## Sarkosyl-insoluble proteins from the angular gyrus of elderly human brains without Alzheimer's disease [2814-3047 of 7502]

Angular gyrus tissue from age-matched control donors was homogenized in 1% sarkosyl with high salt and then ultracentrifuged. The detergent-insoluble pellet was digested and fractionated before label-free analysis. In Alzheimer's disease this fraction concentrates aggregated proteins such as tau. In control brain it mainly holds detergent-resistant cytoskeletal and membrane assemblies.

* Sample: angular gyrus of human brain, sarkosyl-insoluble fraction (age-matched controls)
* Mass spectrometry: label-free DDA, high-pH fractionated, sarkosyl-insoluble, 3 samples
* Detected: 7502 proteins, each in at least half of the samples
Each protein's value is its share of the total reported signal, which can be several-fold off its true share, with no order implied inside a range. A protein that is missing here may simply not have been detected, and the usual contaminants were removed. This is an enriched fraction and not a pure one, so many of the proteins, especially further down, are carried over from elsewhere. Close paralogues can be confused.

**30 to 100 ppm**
symbol	protein	annotated in
AATK	Serine/threonine-protein kinase LMTK1	membrane and cytoplasm
ABCB9	ABC-type oligopeptide transporter ABCB9	lysosome
ABHD11	sn-1-specific diacylglycerol lipase ABHD11	mitochondrion
ABI3BP	Target of Nesh-SH3	secreted
ACBD3	Golgi resident protein GCP60	Golgi and mitochondrion
ACTL6B	Actin-like protein 6B	nucleus
ADAM11	Disintegrin and metalloproteinase domain-containing protein 11	presynaptic cell membrane and perikaryon
ADGRG1	Adhesion G-protein coupled receptor G1	cell membrane and secreted
AKAP9	A-kinase anchor protein 9	Golgi and cytoplasm
ALDH16A1	Aldehyde dehydrogenase family 16 member A1	
ANKIB1	Ankyrin repeat and IBR domain-containing protein 1	
ANKRD24	Ankyrin repeat domain-containing protein 24	cell membrane and cell projection
ARHGAP44	Rho GTPase-activating protein 44	cell projection and dendritic spine
ARHGEF17	Rho guanine nucleotide exchange factor 17	
ARL6IP5	PRA1 family protein 3	endoplasmic reticulum and cell membrane
ARL8B	ADP-ribosylation factor-like protein 8B	late endosome membrane and lysosome
ARMCX3	Armadillo repeat-containing X-linked protein 3	mitochondrion and cytoplasm
ARPC3	Actin-related protein 2/3 complex subunit 3	cytoplasm and cytoskeleton
ARVCF	Splicing regulator ARVCF	cell junction and adherens junction
ATG9A	Autophagy-related protein 9A	preautophagosomal structure membrane and cytoplasmic vesicle
BPHL	Serine hydrolase BPHL	mitochondrion
CABP1	Calcium-binding protein 1	cytoplasm and cytoskeleton
CADM1	Cell adhesion molecule 1	cell membrane and synapse
CBARP	Voltage-dependent calcium channel beta subunit-associated regulatory protein	cytoplasmic vesicle and secretory vesicle
CBS	Cystathionine beta-synthase	cytoplasm and nucleus
CCDC92	Coiled-coil domain-containing protein 92	cytoplasm and cytoskeleton
CD163	Scavenger receptor cysteine-rich type 1 protein M130	secreted and cell membrane
CD55	Complement decay-accelerating factor	cell membrane and secreted
CDC42EP1	Cdc42 effector protein 1	endomembrane system and cytoplasm
CDH4	Cadherin-4	cell membrane
CDK17	Cyclin-dependent kinase 17	
CERT1	Ceramide transfer protein	cytoplasm and Golgi
CHAMP1	Chromosome alignment-maintaining phosphoprotein 1	nucleus and chromosome
CHD2	Chromodomain-helicase-DNA-binding protein 2	nucleus
CMIP	C-Maf-inducing protein	nucleus and cytoplasm
CNNM3	Metal transporter CNNM3	cell membrane
COPG2	Coatomer subunit gamma-2	cytoplasm and cytosol
CPSF7	Cleavage and polyadenylation specificity factor subunit 7	nucleus and cytoplasm
CRABP1	Cellular retinoic acid-binding protein 1	cytoplasm
CSNK1A1	Casein kinase I isoform alpha	cytoplasm and cytoskeleton
CSNK1E	Casein kinase I isoform epsilon	cytoplasm and nucleus
CYB5B	Cytochrome b5 type B	mitochondrion
DCAF8	DDB1- and CUL4-associated factor 8	nucleus and cytoplasm
DDX23	Probable ATP-dependent RNA helicase DDX23	nucleus and chromosome
DDX25	ATP-dependent RNA helicase DDX25	cytoplasm and nucleus
DEPDC5	GATOR1 complex protein DEPDC5	lysosome and cytoplasm
DHRS4	Dehydrogenase/reductase SDR family member 4	peroxisome and nucleus
DHX36	ATP-dependent DNA/RNA helicase DHX36	nucleus and cytoplasm
DOC2A	Double C2-like domain-containing protein alpha	lysosome and cytoplasmic vesicle
DPP8	Dipeptidyl peptidase 8	cytoplasm
DTD1	D-aminoacyl-tRNA deacylase 1	nucleus and cytoplasm
DTNA	Dystrobrevin alpha	cytoplasm and synapse
DYRK1A	Dual specificity tyrosine-phosphorylation-regulated kinase 1A	nucleus
EIF2B3	Translation initiation factor eIF2B subunit gamma	cytoplasm and cytosol
EIF2B5	Translation initiation factor eIF2B subunit epsilon	cytoplasm and cytosol
EIF3F	Eukaryotic translation initiation factor 3 subunit F	cytoplasm
EIF4A2	Eukaryotic initiation factor 4A-II	
EIF4E2	Eukaryotic translation initiation factor 4E type 2	cytoplasm and p-body
ELAPOR1	Endosome/lysosome-associated apoptosis and autophagy regulator 1	cell membrane and late endosome membrane
ELAVL4	ELAV-like protein 4	cytoplasm and perikaryon
ERMP1	Endoplasmic reticulum metallopeptidase 1	endoplasmic reticulum
ERO1A	ERO1-like protein alpha	endoplasmic reticulum and Golgi
ERO1B	ERO1-like protein beta	endoplasmic reticulum
FERRY3	Ferry endosomal RAB5 effector complex subunit 3	cytoplasm and early endosome
FNDC3A	Fibronectin type-III domain-containing protein 3A	Golgi
G3BP1	Ras GTPase-activating protein-binding protein 1	cytoplasm and cytosol
GAREM1	GRB2-associated and regulator of MAPK protein 1	
GAS2L1	GAS2-like protein 1	cytoplasm and cytoskeleton
GBA1	Lysosomal acid glucosylceramidase	lysosome
GBP5	Guanylate-binding protein 5	cytoplasmic vesicle membrane and Golgi
GFRA2	GDNF family receptor alpha-2	cell membrane
GHITM	Growth hormone-inducible transmembrane protein	mitochondrion
GNG2	Guanine nucleotide-binding protein G(I)/G(S)/G(O) subunit gamma-2	cell membrane
GRAMD1B	Protein Aster-B	endoplasmic reticulum and cell membrane
GTPBP3	5-taurinomethyluridine-[tRNA] synthase subunit GTPB3, mitochondrial	mitochondrion and cytoplasm
GUCY1A1	Guanylate cyclase soluble subunit alpha-1	cytoplasm
H1-3	Histone H1.3	nucleus and chromosome
H1-5	Histone H1.5	nucleus and chromosome
HDGFL3	Hepatoma-derived growth factor-related protein 3	nucleus
HEXA	Beta-hexosaminidase subunit alpha	lysosome
HIGD1A	HIG1 domain family member 1A, mitochondrial	mitochondrion
HIP1	Huntingtin-interacting protein 1	cytoplasm and nucleus
HNRNPAB	Heterogeneous nuclear ribonucleoprotein A/B	nucleus and cytoplasm
HRAS	GTPase HRas	cell membrane and Golgi
HSD17B12	Very-long-chain 3-oxoacyl-CoA reductase	endoplasmic reticulum
HSPA14	Heat shock 70 kDa protein 14	cytoplasm and cytosol
HSPB8	Heat shock protein beta-8	cytoplasm and nucleus
IGHG3	Immunoglobulin heavy constant gamma 3	secreted and cell membrane
IGSF3	Immunoglobulin superfamily member 3	membrane
IL1RAPL1	Interleukin-1 receptor accessory protein-like 1	cell membrane and cytoplasm
IPO5	Importin-5	cytoplasm and nucleus
IQGAP3	Ras GTPase-activating-like protein IQGAP3	
IRS1	Insulin receptor substrate 1	cytoplasm and nucleus
ITGA3	Integrin alpha-3	cell membrane and cell projection
ITPA	Inosine triphosphate pyrophosphatase	cytoplasm
ITPK1	Inositol-tetrakisphosphate 1-kinase	
JCHAIN	Immunoglobulin J chain	secreted
JMY	Junction-mediating and -regulatory protein	nucleus and cytoplasmic vesicle
KCNH1	Voltage-gated delayed rectifier potassium channel KCNH1	cell membrane and nucleus
KHDRBS3	KH domain-containing, RNA-binding, signal transduction-associated protein 3	nucleus
LEMD2	LEM domain-containing protein 2	nucleus and cytoplasm
LMAN2	Vesicular integral-membrane protein VIP36	endoplasmic reticulum and Golgi
LRRC4B	Leucine-rich repeat-containing protein 4B	membrane and presynaptic cell membrane
LRRN1	Leucine-rich repeat neuronal protein 1	membrane
LRRTM1	Leucine-rich repeat transmembrane neuronal protein 1	cell membrane and postsynaptic cell membrane
LUC7L2	Putative RNA-binding protein Luc7-like 2	nucleus and nucleoplasm
MAGED1	Melanoma-associated antigen D1	cytoplasm and cell membrane
MAGED2	Melanoma-associated antigen D2	
MAGI1	Membrane-associated guanylate kinase, WW and PDZ domain-containing protein 1	cell junction and tight junction
MAP3K7	Mitogen-activated protein kinase kinase kinase 7	cytoplasm and cell membrane
MCF2L2	Probable guanine nucleotide exchange factor MCF2L2	
MCM2	DNA replication licensing factor MCM2	nucleus and chromosome
MDM1	Nuclear protein MDM1	nucleus and cytoplasm
MICU3	Calcium uptake protein 3, mitochondrial	mitochondrion
MORC1	MORC family CW-type zinc finger protein 1	nucleus
MRPL19	Large ribosomal subunit protein bL19m	mitochondrion
MRPL21	Large ribosomal subunit protein bL21m	mitochondrion
MRPL23	Large ribosomal subunit protein uL23m	mitochondrion
MT-ND4	NADH-ubiquinone oxidoreductase chain 4	mitochondrion
MTM1	Myotubularin	cytoplasm and cell membrane
MYO18B	Unconventional myosin-XVIIIb	cytoplasm and nucleus
NAA35	N-alpha-acetyltransferase 35, NatC auxiliary subunit	cytoplasm
NAE1	NEDD8-activating enzyme E1 regulatory subunit	cell membrane
NCLN	BOS complex subunit NCLN	endoplasmic reticulum
NDUFA8	NADH dehydrogenase [ubiquinone] 1 alpha subcomplex subunit 8	mitochondrion
NDUFB5	NADH dehydrogenase [ubiquinone] 1 beta subcomplex subunit 5, mitochondrial	mitochondrion
NDUFC2	NADH dehydrogenase [ubiquinone] 1 subunit C2	mitochondrion
NECAB1	N-terminal EF-hand calcium-binding protein 1	cytoplasm
NEURL1	E3 ubiquitin-protein ligase NEURL1	cytoplasm and perinuclear region
NFIX	Nuclear factor 1 X-type	nucleus
NME2P1	Putative nucleoside diphosphate kinase	
NRXN2	Neurexin-2	presynaptic cell membrane
NUAK1	NUAK family SNF1-like kinase 1	nucleus and cytoplasm
NUDC	Nuclear migration protein nudC	cytoplasm and cytoskeleton
NUMBL	Numb-like protein	cytoplasm
NUP210L	Nuclear pore membrane glycoprotein 210-like	nucleus
NUP214	Nuclear pore complex protein Nup214	nucleus and nuclear pore complex
NUP98	Nuclear pore complex protein Nup98-Nup96	nucleus and nuclear pore complex
PAK1	Serine/threonine-protein kinase PAK 1	cytoplasm and cell junction
PANK2	Pantothenate kinase 2, mitochondrial	mitochondrion and nucleus
PCBD1	Pterin-4-alpha-carbinolamine dehydratase	cytoplasm and nucleus
PDCD11	Protein RRP5 homolog	nucleus and nucleolus
PDZD4	PDZ domain-containing protein 4	cytoplasm and cell cortex
PFDN2	Prefoldin subunit 2	nucleus and cytoplasm
PHC3	Polyhomeotic-like protein 3	nucleus
PIK3R1	Phosphatidylinositol 3-kinase regulatory subunit alpha	
PKN2	Serine/threonine-protein kinase N2	cytoplasm and nucleus
PLBD2	Putative phospholipase B-like 2	lysosome
PLEKHG4B	Pleckstrin homology domain-containing family G member 4B	basal cell membrane and cell junction
PLPPR4	Phospholipid phosphatase-related protein type 4	postsynaptic density membrane
PNKP	Bifunctional polynucleotide phosphatase/kinase	nucleus and chromosome
PPIL1	Peptidyl-prolyl cis-trans isomerase-like 1	nucleus
PPP1R16B	Protein phosphatase 1 regulatory inhibitor subunit 16B	cell membrane and nucleus
PPP1R9A	Neurabin-1	cytoplasm and cytoskeleton
PPP2R5B	Serine/threonine-protein phosphatase 2A 56 kDa regulatory subunit beta isoform	cytoplasm
PPP3CB	Serine/threonine-protein phosphatase 2B catalytic subunit beta isoform	cytoplasm
PPT1	Palmitoyl-protein thioesterase 1	lysosome and secreted
PRKACA	cAMP-dependent protein kinase catalytic subunit alpha	cytoplasm and cell membrane
PRKAG1	5'-AMP-activated protein kinase subunit gamma-1	
PRKCD	Protein kinase C delta type	cytoplasm and perinuclear region
PSAP	Prosaposin	lysosome and secreted
PSMB10	Proteasome subunit beta type-10	cytoplasm and nucleus
PSMD10	26S proteasome non-ATPase regulatory subunit 10	cytoplasm and nucleus
QPCT	Glutaminyl-peptide cyclotransferase	secreted
QRSL1	Glutamyl-tRNA(Gln) amidotransferase subunit A, mitochondrial	mitochondrion
RAB28	Ras-related protein Rab-28	cell membrane and cytoplasm
RAB33A	Ras-related protein Rab-33A	cell membrane
RAB6B	Ras-related protein Rab-6B	Golgi and endoplasmic reticulum
RABL2A	Rab-like protein 2A	
RABL3	Rab-like protein 3	
RASGRP2	RAS guanyl-releasing protein 2	cytoplasm and cytosol
RGS6	Regulator of G-protein signaling 6	cytoplasm and cytosol
RIPOR1	Rho family-interacting cell polarization regulator 1	cytoplasm and Golgi
RPS25	Small ribosomal subunit protein eS25	cytoplasm
RPS4X	Small ribosomal subunit protein eS4, X isoform	cytoplasm and nucleus
RPS5	Small ribosomal subunit protein uS7	cytoplasm and nucleus
RPS6KA3	Ribosomal protein S6 kinase alpha-3	nucleus and cytoplasm
RSL1D1	Ribosomal L1 domain-containing protein 1	nucleus and nucleolus
RTL8C	Retrotransposon Gag-like protein 8C	
RUNDC3A	RUN domain-containing protein 3A	
RUVBL1	RuvB-like 1	nucleus and nucleoplasm
SAFB	Scaffold attachment factor B1	nucleus
SDHC	Succinate dehydrogenase cytochrome b560 subunit, mitochondrial	mitochondrion
SEC13	Protein SEC13 homolog	cytoplasmic vesicle and copii-coated vesicle membrane
SEH1L	Nucleoporin SEH1	chromosome and centromere
SEMA4D	Semaphorin-4D	cell membrane
SEPTIN10	Septin-10	cytoplasm and cytoskeleton
SEPTIN6	Septin-6	cytoplasm and cytoskeleton
SERPINA3	Alpha-1-antichymotrypsin	secreted
SH3BP4	SH3 domain-binding protein 4	membrane and clathrin-coated pit
SLC25A10	Mitochondrial dicarboxylate carrier	mitochondrion
SLC25A40	Mitochondrial glutathione transporter SLC25A40	mitochondrion
SLC30A9	Proton-coupled zinc antiporter SLC30A9, mitochondrial	mitochondrion and nucleus
SMARCA2	SWI/SNF-related matrix-associated actin-dependent regulator of chromatin subfamily A member 2	nucleus
SMYD3	Histone-lysine N-methyltransferase SMYD3	cytoplasm and nucleus
SPAST	Spastin	membrane and endoplasmic reticulum
SPTLC2	Serine palmitoyltransferase 2	endoplasmic reticulum
SRRM1	Serine/arginine repetitive matrix protein 1	nucleus
SSH3	Protein phosphatase Slingshot homolog 3	cytoplasm and cytoskeleton
SUOX	Sulfite oxidase, mitochondrial	mitochondrion
SYT17	Synaptotagmin-17	membrane
SYT3	Synaptotagmin-3	cell membrane and cytoplasmic vesicle
SYT5	Synaptotagmin-5	cytoplasmic vesicle and secretory vesicle
SZT2	KICSTOR complex protein SZT2	lysosome and peroxisome
TAOK1	Serine/threonine-protein kinase TAO1	cytoplasm
TDRD7	Tudor domain-containing protein 7	cytoplasm
TENM1	Teneurin-1	cell membrane and nucleus
TEX2	Testis-expressed protein 2	endoplasmic reticulum and nucleus
TIAL1	Nucleolysin TIAR	nucleus and cytoplasm
TMCO1	Calcium load-activated calcium channel	endoplasmic reticulum and Golgi
TMED8	Protein TMED8	
TMED9	Transmembrane emp24 domain-containing protein 9	endoplasmic reticulum and Golgi
TMEM94	Transmembrane protein 94	endoplasmic reticulum
TPBG	Trophoblast glycoprotein	cell membrane
TRA2A	Transformer-2 protein homolog alpha	nucleus
TST	Thiosulfate sulfurtransferase	mitochondrion
UBA5	Ubiquitin-like modifier-activating enzyme 5	cytoplasm and nucleus
UBR2	E3 ubiquitin-protein ligase UBR2	nucleus and chromosome
UBTF	Nucleolar transcription factor 1	nucleus and nucleolus
VKORC1L1	Vitamin K epoxide reductase complex subunit 1-like protein 1	endoplasmic reticulum
VPS26A	Vacuolar protein sorting-associated protein 26A	cytoplasm and endosome membrane
VXN	Vexin	cell membrane and nucleus
WDR17	WD repeat-containing protein 17	
WDR19	WD repeat-containing protein 19	cell projection and cilium
WDR91	WD repeat-containing protein 91	early endosome membrane and late endosome membrane
WIPF3	WAS/WASL-interacting protein family member 3	cytoplasm
WWP1	NEDD4-like E3 ubiquitin-protein ligase WWP1	cytoplasm and cell membrane
YKT6	Synaptobrevin homolog YKT6	cytoplasm and cytosol
YTHDC2	3'-5' RNA helicase YTHDC2	cytoplasm and perinuclear region
YTHDF1	YTH domain-containing family protein 1	cytoplasm and p-body
ZC2HC1A	Zinc finger C2HC domain-containing protein 1A	
ZC3H11A	Zinc finger CCCH domain-containing protein 11A	nucleus
ZC3H7A	Zinc finger CCCH domain-containing protein 7A	nucleus
ZNFX1	NFX1-type zinc finger-containing protein 1	mitochondrion and cytoplasm